## Polar metabolites in unstimulated wild-type mouse bone marrow-derived macrophages

Bone marrow from wild-type C57BL/6J mice was differentiated into macrophages with M-CSF over six days. The cells were left unstimulated, washed, and extracted in cold methanol/water. Polar metabolites were then measured by hydrophilic-interaction LC-MS with positive/negative polarity switching.

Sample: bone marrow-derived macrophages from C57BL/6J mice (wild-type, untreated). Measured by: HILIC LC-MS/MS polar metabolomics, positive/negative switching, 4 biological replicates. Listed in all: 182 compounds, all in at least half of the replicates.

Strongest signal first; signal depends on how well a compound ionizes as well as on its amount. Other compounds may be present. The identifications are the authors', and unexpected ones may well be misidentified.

| rank | compound | detected in |
| --- | --- | --- |
| 1 | Lactic acid | 4/4 |
| 2 | Betaine | 4/4 |
| 3 | Choline | 4/4 |
| 4 | Leucine or Isoleucine | 4/4 |
| 5 | Taurine | 4/4 |
| 6 | Arginine | 4/4 |
| 7 | Lysine | 4/4 |
| 8 | Phosphocreatine | 4/4 |
| 9 | Pyroglutamic acid | 2/4 |
| 10 | Phosphocholine | 4/4 |
| 11 | Galactose or Glucose | 4/4 |
| 12 | Tyrosine | 4/4 |
| 13 | Phenylalanine | 4/4 |
| 14 | Methionine | 4/4 |
| 15 | Valine | 4/4 |
| 16 | Citric acid or Isocitric acid | 4/4 |
| 17 | Aspartic acid | 4/4 |
| 18 | Methylmalonic acid | 4/4 |
| 19 | Hexitol | 4/4 |
| 20 | Nicotinamide | 4/4 |
| 21 | ATP or dGTP | 4/4 |
| 22 | Creatinine | 4/4 |
| 23 | Pyruvic acid | 4/4 |
| 24 | Pantothenic acid | 4/4 |
| 25 | Glutathione disulfide | 4/4 |
| 26 | Spermidine | 4/4 |
| 27 | Glutamic acid | 4/4 |
| 28 | Fructose or Mannose | 4/4 |
| 29 | Glutamine | 4/4 |
| 30 | Alanine | 4/4 |
| 31 | 5'-Methylthioadenosine | 4/4 |
| 32 | Histidine | 4/4 |
| 33 | Proline | 4/4 |
| 34 | Tryptophan | 4/4 |
| 35 | Ornithine | 4/4 |
| 36 | N-Acetylalanine | 4/4 |
| 37 | Homoserine or Threonine | 4/4 |
| 38 | Succinic acid | 4/4 |
| 39 | ADP or dGDP | 4/4 |
| 40 | NAD+ | 4/4 |
| 41 | Glyceraldehyde | 2/4 |
| 42 | Malic acid | 4/4 |
| 43 | 3-Hydroxybutyric acid or 4-Hydroxybutyric acid | 4/4 |
| 44 | Citramalic acid | 4/4 |
| 45 | Hydroxy-1-pyrroline-5-carboxylic acid | 4/4 |
| 46 | Carnitine | 4/4 |
| 47 | Citraconic acid | 4/4 |
| 48 | Creatine | 4/4 |
| 49 | O-Acetylserine | 4/4 |
| 50 | Uracil | 4/4 |
| 51 | Allantoin | 4/4 |
| 52 | GTP | 4/4 |
| 53 | UMP | 4/4 |
| 54 | NG-Monomethyl-L-arginine | 4/4 |
| 55 | 3-Hydroxyphenylacetic acid or 4-Hydroxyphenylacetic acid or Vanillin | 4/4 |
| 56 | Glycerol 2-phosphate or Glycerol 3-phosphate | 4/4 |
| 57 | beta-Alanine | 4/4 |
| 58 | Serine | 4/4 |
| 59 | 1-Methylnicotinamide | 4/4 |
| 60 | gamma-Butyrobetaine | 4/4 |
| 61 | AMP or dGMP | 4/4 |
| 62 | CTP | 4/4 |
| 63 | Hypoxanthine | 4/4 |
| 64 | CMP | 4/4 |
| 65 | Mevalonic acid | 4/4 |
| 66 | UDP-N-acetylgalactosamine or UDP-N-acetylglucosamine | 4/4 |
| 67 | Glycine | 4/4 |
| 68 | N-Acetylserine | 4/4 |
| 69 | UTP | 4/4 |
| 70 | Adenine | 4/4 |
| 71 | 2-Ketoisovaleric acid | 4/4 |
| 72 | UDP-glucose | 4/4 |
| 73 | Levulinic acid | 4/4 |
| 74 | Gulonolactone | 4/4 |
| 75 | Cystine | 4/4 |
| 76 | Fructose 1,6-bisphosphate or Fructose 2,6-bisphosphate | 4/4 |
| 77 | Cytosine | 4/4 |
| 78 | S-Adenosylmethionine | 4/4 |
| 79 | Fructose 6-phosphate or Glucose 1-phosphate or Glucose 6-phosphate | 4/4 |
| 80 | CDP-choline | 4/4 |
| 81 | Picolinic acid | 4/4 |
| 82 | Acetylcholine | 4/4 |
| 83 | NADP+ | 4/4 |
| 84 | GDP | 4/4 |
| 85 | Xanthine | 4/4 |
| 86 | 2-Hydroxybutyric acid | 4/4 |
| 87 | N-Acetylhexosamine | 4/4 |
| 88 | Thymidine | 4/4 |
| 89 | Phosphoserine | 4/4 |
| 90 | Folic acid | 4/4 |
| 91 | UDP | 4/4 |
| 92 | Butyric acid | 4/4 |
| 93 | Maleic acid | 4/4 |
| 94 | CDP | 4/4 |
| 95 | Nicotinic acid | 4/4 |
| 96 | Galactonic acid or Gluconic acid | 4/4 |
| 97 | Cytidine | 4/4 |
| 98 | GABA | 4/4 |
| 99 | IMP | 4/4 |
| 100 | Uric acid | 4/4 |
| 101 | GMP | 4/4 |
| 102 | Guanidine | 4/4 |
| 103 | 2-Phosphoglyceric acid or 3-Phosphoglyceric acid | 4/4 |
| 104 | Adenosine | 4/4 |
| 105 | Glutaconic acid | 4/4 |
| 106 | Uridine | 4/4 |
| 107 | Hydroxyphenyllactic acid | 4/4 |
| 108 | Pseudouridine | 4/4 |
| 109 | N-Acetylaspartic acid | 4/4 |
| 110 | Dimethylglycine | 4/4 |
| 111 | Sarcosine | 2/4 |
| 112 | Octopamine | 4/4 |
| 113 | Asparagine | 4/4 |
| 114 | Thymine | 4/4 |
| 115 | Cystathionine | 4/4 |
| 116 | N-Acetylglucosamine 1-phosphate or N-Acetylglucosamine 6-phosphate | 4/4 |
| 117 | 5-Methylcytosine | 4/4 |
| 118 | Glutathione | 4/4 |
| 119 | Tyramine | 4/4 |
| 120 | 2-Hydroxyglutaric acid | 4/4 |
| 121 | Gluconolactone | 4/4 |
| 122 | Urea | 4/4 |
| 123 | Glyceric acid | 4/4 |
| 124 | 1-Phenylethylamine | 4/4 |
| 125 | Argininosuccinic acid | 4/4 |
| 126 | GDP-fucose | 4/4 |
| 127 | Glyceraldehyde 3-phosphate or Dihydroxyacetone phosphate | 4/4 |
| 128 | dCMP | 4/4 |
| 129 | Deoxyuridine | 4/4 |
| 130 | Agmatine | 4/4 |
| 131 | Itaconic acid | 4/4 |
| 132 | Kynurenine | 4/4 |
| 133 | DOPEG | 4/4 |
| 134 | Norepinephrine | 3/4 |
| 135 | Spermine | 4/4 |
| 136 | Guanosine | 4/4 |
| 137 | 3-Methylguanine or 7-Methylguanine | 4/4 |
| 138 | Guanine | 4/4 |
| 139 | dCTP | 4/4 |
| 140 | Galactosamine or Glucosamine | 4/4 |
| 141 | Putrescine | 4/4 |
| 142 | Sedoheptulose 7-phosphate | 4/4 |
| 143 | Pentose phosphate | 4/4 |
| 144 | Phosphoenolpyruvic acid | 4/4 |
| 145 | 3-Aminoisobutanoic acid | 4/4 |
| 146 | Dopamine | 4/4 |
| 147 | Orotic acid | 4/4 |
| 148 | DOPET | 4/4 |
| 149 | DOPAL | 4/4 |
| 150 | NMN | 4/4 |
| 151 | Epinephrine | 4/4 |
| 152 | Deoxyinosine | 4/4 |
| 153 | Fumaric acid | 2/4 |
| 154 | 6-Phosphogluconic acid | 4/4 |
| 155 | Aconitic acid | 3/4 |
| 156 | Kynurenic acid | 4/4 |
| 157 | Isobutyric acid | 2/4 |
| 158 | Adenylosuccinic acid | 4/4 |
| 159 | XMP | 3/4 |
| 160 | Isonicotinic acid | 2/4 |
| 161 | N-Acetylaspartylglutamic acid | 4/4 |
| 162 | 4-Hydroxyphenylpyruvic acid | 4/4 |
| 163 | Fructose 1-phosphate | 4/4 |
| 164 | Serotonin | 4/4 |
| 165 | Acetyl-CoA | 3/4 |
| 166 | dAMP | 3/4 |
| 167 | Inosine | 3/4 |
| 168 | Succinyl-CoA | 4/4 |
| 169 | 3-Hydroxykynurenine | 2/4 |
| 170 | Quinolinic acid | 3/4 |
| 171 | 1,3-Bisphosphoglyceric acid | 3/4 |
| 172 | NADPH | 3/4 |
| 173 | 6-Phosphogluconolactone | 4/4 |
| 174 | dCDP | 3/4 |
| 175 | Orotidine 5'-monophosphate | 3/4 |
| 176 | N-Carbamoylaspartic acid | 2/4 |
| 177 | Galactosamine 6-phosphate or Glucosamine 6-phosphate | 4/4 |
| 178 | DOPAC | 4/4 |
| 179 | Malonyl-CoA | 2/4 |
| 180 | Homovanillic acid | 2/4 |
| 181 | 4-Phosphopantothenic acid | 2/4 |
| 182 | 6-O-Methylguanine | 2/4 |

Lactate leads the list, as expected for cultured macrophages, which rely heavily on glycolysis. Betaine, choline and taurine follow, along with amino acids such as leucine/isoleucine, arginine and lysine; some of these are medium components that cells take up and concentrate. Phosphocreatine is also prominent, a sign of an active creatine kinase energy buffer.